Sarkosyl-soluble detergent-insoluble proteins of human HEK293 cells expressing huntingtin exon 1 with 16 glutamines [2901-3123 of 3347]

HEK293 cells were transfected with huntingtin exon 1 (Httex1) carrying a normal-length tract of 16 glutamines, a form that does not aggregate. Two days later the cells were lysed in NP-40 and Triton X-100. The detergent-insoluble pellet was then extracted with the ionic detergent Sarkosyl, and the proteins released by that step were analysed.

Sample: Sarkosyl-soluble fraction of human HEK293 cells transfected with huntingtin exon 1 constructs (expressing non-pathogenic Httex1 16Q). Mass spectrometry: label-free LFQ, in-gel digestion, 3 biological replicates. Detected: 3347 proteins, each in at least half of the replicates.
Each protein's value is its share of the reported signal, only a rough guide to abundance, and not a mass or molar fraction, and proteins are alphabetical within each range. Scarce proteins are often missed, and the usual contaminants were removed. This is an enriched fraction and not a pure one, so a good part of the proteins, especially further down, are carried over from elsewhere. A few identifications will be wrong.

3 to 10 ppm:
AEN [Q8WTP8]: usual location: nucleus and nucleolus
ALDH9A1 [P49189]: usual location: cytoplasm and cytosol
ALG14 [Q96F25]: usual location: endoplasmic reticulum
ARCN1 [P48444]: usual location: cytoplasm and Golgi
ARL1 [P40616]: usual location: Golgi and membrane
ATP1B3 [P54709]: usual location: apical cell membrane and basolateral cell membrane
BCKDHA [P12694]: usual location: mitochondrion
CDC42SE1 [Q9NRR8]: usual location: cytoplasm and cytoskeleton
CDK13 [Q14004]: usual location: nucleus
CFDP1 [Q9UEE9]: usual location: chromosome and centromere
CHMP4B [Q9H444]: usual location: cytoplasm and cytosol
CIAPIN1 [Q6FI81]: usual location: cytoplasm and nucleus
CNTN1 [Q12860]: usual location: cell membrane
COMT [P21964]: usual location: cytoplasm and cell membrane
CXADR [P78310]: usual location: cell membrane and basolateral cell membrane
CZIB [Q9NWV4]
DAG1 [Q14118]: usual location: secreted and extracellular space
DBNL [Q9UJU6]: usual location: cytoplasm and cytoskeleton
DCAKD [Q8WVC6]
DCTPP1 [Q9H773]: usual location: mitochondrion and nucleus
DLG3 [Q92796]
DNAAF10 [Q96MX6]: usual location: dynein axonemal particle
DPCD [Q9BVM2]
ECH1 [Q13011]: usual location: mitochondrion and peroxisome
EFHD1 [Q9BUP0]: usual location: mitochondrion
EIF2B3 [Q9NR50]: usual location: cytoplasm and cytosol
EIF4ENIF1 [Q9NRA8]: usual location: cytoplasm and p-body
EMC4 [Q5J8M3]: usual location: endoplasmic reticulum
EPC2 [Q52LR7]: usual location: nucleus
ESCO2 [Q56NI9]: usual location: nucleus and chromosome
FAM120C [Q9NX05]
FARP1 [Q9Y4F1]: usual location: cell membrane and synapse
FOXB1 [Q99853]: usual location: nucleus
GATA4 [P43694]: usual location: nucleus
GJC1 [P36383]: usual location: cell membrane and cell junction
GLOD4 [Q9HC38]: usual location: mitochondrion
GNPNAT1 [Q96EK6]: usual location: Golgi and endosome membrane
GOLIM4 [O00461]: usual location: Golgi and endosome membrane
GOT1 [P17174]: usual location: cytoplasm
HABP4 [Q5JVS0]: usual location: nucleus and cytoplasm
HCFC2 [Q9Y5Z7]: usual location: cytoplasm and nucleus
HOXB13 [Q92826]: usual location: nucleus
HOXC10 [Q9NYD6]: usual location: nucleus
ICE2 [Q659A1]: usual location: nucleus
IGF2R [P11717]: usual location: Golgi and endosome membrane
ING4 [Q9UNL4]: usual location: nucleus
INO80 [Q9ULG1]: usual location: cytoplasm and nucleus
IQGAP3 [Q86VI3]
ISL2 [Q96A47]: usual location: nucleus
KANSL2 [Q9H9L4]: usual location: nucleus and mitochondrion
KIFBP [Q96EK5]: usual location: cytoplasm and cytoskeleton
LANCL2 [Q9NS86]: usual location: nucleus and cytoplasm
LETM1 [O95202]: usual location: mitochondrion
MAGED2 [Q9UNF1]
MED16 [Q9Y2X0]: usual location: nucleus
MED19 [A0JLT2]: usual location: nucleus
MEPCE [Q7L2J0]: usual location: nucleus
MKRN1 [Q9UHC7]
MORC3 [Q14149]: usual location: nucleus and nucleoplasm
MPLKIP [Q8TAP9]: usual location: nucleus and cytoplasm
MRM2 [Q9UI43]: usual location: mitochondrion
MRPL18 [Q9H0U6]: usual location: mitochondrion
MRPL44 [Q9H9J2]: usual location: mitochondrion
MYBL2 [P10244]: usual location: nucleus
NAA16 [Q6N069]
NAA38 [Q9BRA0]: usual location: cytoplasm and nucleus
NDUFS2 [O75306]: usual location: mitochondrion
NFYA [P23511]: usual location: nucleus
NHERF2 [Q15599]: usual location: endomembrane system and nucleus
NR2F6 [P10588]: usual location: nucleus
NUDT5 [Q9UKK9]: usual location: nucleus
PACSIN2 [Q9UNF0]: usual location: cytoplasm and cytoskeleton
PAFAH1B1 [P43034]: usual location: cytoplasm and cytoskeleton
PAPOLG [Q9BWT3]: usual location: nucleus
PCGF2 [P35227]: usual location: nucleus
PDLIM7 [Q9NR12]: usual location: cytoplasm and cytoskeleton
PIK3R3 [Q92569]
PLEKHA5 [Q9HAU0]: usual location: cytoplasm
POLR3A [O14802]: usual location: nucleus and cytoplasm
PRKAG1 [P54619]
PRKAR1A [P10644]: usual location: cell membrane
PRR12 [Q9ULL5]: usual location: nucleus and postsynaptic density
PSMD4 [P55036]
PTPMT1 [Q8WUK0]: usual location: mitochondrion
PTPRG [P23470]: usual location: membrane
RAB21 [Q9UL25]: usual location: endoplasmic reticulum and Golgi
RALB [P11234]: usual location: cell membrane and midbody
RCC1L [Q96I51]: usual location: mitochondrion
RMI2 [Q96E14]: usual location: nucleus
RXRB [P28702]: usual location: nucleus and cytoplasm
SCAPER [Q9BY12]: usual location: endoplasmic reticulum and nucleus
SFXN1 [Q9H9B4]: usual location: mitochondrion
SIX2 [Q9NPC8]: usual location: nucleus
SMARCAL1 [Q9NZC9]: usual location: nucleus
SMG6 [Q86US8]: usual location: nucleus and nucleolus
SNAP29 [O95721]: usual location: cytoplasm and Golgi
SPC24 [K7EJH0]
SRC [P12931]: usual location: cell membrane and mitochondrion
SRM [P19623]
STK35 [Q8TDR2]: usual location: nucleus and nucleolus
SUFU [Q9UMX1]: usual location: cytoplasm and nucleus
SUN2 [Q9UH99]: usual location: nucleus and endosome membrane
TOMM70 [O94826]: usual location: mitochondrion
TRIM41 [Q8WV44]: usual location: cytoplasm and nucleus
TRIP4 [Q15650]: usual location: nucleus and cytoplasm
TRPS1 [Q9UHF7]: usual location: nucleus
TRPT1 [Q86TN4]
TTC13 [Q8NBP0]
TUBGCP2 [Q9BSJ2]: usual location: cytoplasm and cytoskeleton
TUT7 [Q5VYS8]: usual location: cytoplasm
UNC45A [Q9H3U1]: usual location: cytoplasm and perinuclear region
USP42 [Q9H9J4]
VTA1 [Q9NP79]: usual location: cytoplasm and endosome membrane
WAC [Q9BTA9]: usual location: nucleus
XPO5 [Q9HAV4]: usual location: nucleus and cytoplasm
ZBTB40 [Q9NUA8]: usual location: nucleus
ZBTB43 [O43298]: usual location: nucleus

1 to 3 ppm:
ACADM [P11310]: usual location: mitochondrion
ACOT8 [O14734]: usual location: peroxisome
ACTR8 [Q9H981]: usual location: nucleus and chromosome
AFAP1 [Q8N556]: usual location: cytoplasm and cytoskeleton
AIRIM [Q9NX04]: usual location: nucleus and cytoplasm
AK6 [Q9Y3D8]: usual location: cytoplasm and nucleus
ANKRD28 [O15084]: usual location: nucleus and nucleoplasm
AREL1 [O15033]
ARHGAP11A [Q6P4F7]: usual location: nucleus
BAG5 [Q9UL15]
BASP1 [P80723]: usual location: cell membrane and cell projection
C3orf38 [Q5JPI3]
CAPN1 [P07384]: usual location: cytoplasm and cell membrane
CARS1 [P49589]: usual location: cytoplasm
CCDC106 [Q9BWC9]: usual location: nucleus
CD109 [Q6YHK3]: usual location: cell membrane
CECR2 [Q9BXF3]: usual location: nucleus
CLIC4 [Q9Y696]: usual location: cytoplasm and cytoskeleton
CLNS1A [P54105]: usual location: cytoplasm and cytosol
CLU [P10909]: usual location: secreted and cytoplasm
CMPK1 [P30085]: usual location: nucleus and cytoplasm
CPOX [P36551]: usual location: mitochondrion
DCP2 [Q8IU60]: usual location: cytoplasm and p-body
DCTN1 [Q14203]: usual location: cytoplasm and cytoskeleton
DDB2 [Q92466]: usual location: nucleus and chromosome
DGCR6L [Q9BY27]: usual location: nucleus
DOT1L [Q8TEK3]: usual location: nucleus
DTYMK [P23919]
DUT [P33316]: usual location: nucleus and mitochondrion
DYNC2I2 [Q96EX3]: usual location: cytoplasm and cytoskeleton
FASTKD2 [Q9NYY8]: usual location: mitochondrion
FKBP2 [P26885]: usual location: endoplasmic reticulum
FOXP1 [Q9H334]: usual location: nucleus
GSTK1 [Q9Y2Q3]: usual location: peroxisome
HEATR3 [Q7Z4Q2]
HOMEZ [Q8IX15]: usual location: nucleus
IFT25 [Q9Y547]: usual location: cell projection and cilium
IFT27 [Q9BW83]: usual location: cell projection and cilium
INO80B [Q9C086]: usual location: nucleus and nucleolus
IQGAP2 [Q13576]
ITCH [Q96J02]: usual location: cell membrane and cytoplasm
JUND [P17535]: usual location: nucleus
KMT5C [Q86Y97]: usual location: nucleus and chromosome
LANCL1 [O43813]: usual location: cytoplasm and cell membrane
LEMD3 [Q9Y2U8]: usual location: nucleus
LETMD1 [Q6P1Q0]: usual location: mitochondrion and nucleus
LRRC8C [Q8TDW0]: usual location: cell membrane and endoplasmic reticulum
LYPLA1 [O75608]: usual location: cytoplasm and cell membrane
LZTS2 [Q9BRK4]: usual location: cytoplasm and cytoskeleton
MALSU1 [Q96EH3]: usual location: mitochondrion
MAN2A1 [Q16706]: usual location: Golgi
MAP1S [Q66K74]: usual location: nucleus and cytoplasm
MECOM [Q03112]: usual location: nucleus and cytoplasm
MED25 [Q71SY5]: usual location: nucleus
MED29 [Q9NX70]: usual location: nucleus
MED9 [Q9NWA0]: usual location: nucleus
MNT [Q99583]: usual location: nucleus
MRPL45 [Q9BRJ2]: usual location: mitochondrion
MTNAP1 [Q9BSJ5]: usual location: mitochondrion
NCKAP1 [Q9Y2A7]: usual location: cell membrane and cell projection
NDUFAF4 [Q9P032]: usual location: mitochondrion and membrane
NFS1 [Q9Y697]: usual location: mitochondrion and cytoplasm
NFXL1 [Q6ZNB6]: usual location: membrane
NSUN4 [Q96CB9]: usual location: mitochondrion
NUCKS1 [Q9H1E3]: usual location: nucleus and chromosome
NUDT16 [Q96DE0]: usual location: nucleus and nucleoplasm
OSGEP [Q9NPF4]: usual location: cytoplasm and nucleus
PHAX [Q9H814]: usual location: nucleus and nucleoplasm
PMVK [Q15126]: usual location: cytoplasm and cytosol
POLR3B [Q9NW08]: usual location: nucleus and cytoplasm
POMGNT2 [Q8NAT1]: usual location: endoplasmic reticulum
PPME1 [Q9Y570]
PROCR [Q9UNN8]: usual location: membrane
PRR11 [Q96HE9]: usual location: cytoplasm and nucleus
PSMC3IP [Q9P2W1]: usual location: nucleus
PSMG1 [O95456]: usual location: cytoplasm and endoplasmic reticulum
RBM23 [Q86U06]: usual location: nucleus
RNF168 [Q8IYW5]: usual location: nucleus
RRAGA/RRAGB [Q7L523]: usual location: cytoplasm and nucleus
RRN3 [Q9NYV6]: usual location: nucleus and nucleolus
SATB1 [Q01826]: usual location: nucleus and pml body
SECISBP2 [Q96T21]: usual location: nucleus and mitochondrion
SEPHS1 [P49903]: usual location: cell membrane and nucleus
SIPA1L3 [O60292]: usual location: apical cell membrane
SLBP [Q14493]: usual location: cytoplasm and nucleus
SLC25A4 [P12235]: usual location: mitochondrion and membrane
SLX4 [Q8IY92]: usual location: nucleus
STX5 [Q13190]: usual location: endoplasmic reticulum and Golgi
SUPT20H [Q8NEM7]: usual location: nucleus
TARBP1 [Q13395]
TEX30 [Q5JUR7]
TICAM2/TMED7 [Q86XR7]: usual location: cytoplasm and Golgi
TIPIN [Q9BVW5]: usual location: cytoplasm and nucleus
TMEM126A [Q9H061]: usual location: mitochondrion
TSG101 [Q99816]: usual location: cytoplasm and early endosome membrane
TTC14 [Q96N46]
UBE2E3/UBE2E2/UBE2E1 [Q969T4]: usual location: nucleus and cytoplasm
UFC1 [Q9Y3C8]
USP22/USP27X [Q9UPT9]: usual location: nucleus and cytoplasm
USP46 [P62068]: usual location: cytoplasm
WDR25 [Q64LD2]
WRNIP1 [Q96S55]: usual location: nucleus and cytoplasm
YRDC [Q86U90]: usual location: cytoplasm and mitochondrion
ZBTB12 [Q9Y330]: usual location: nucleus
ZCCHC24 [Q8N2G6]
ZKSCAN4 [Q969J2]: usual location: nucleus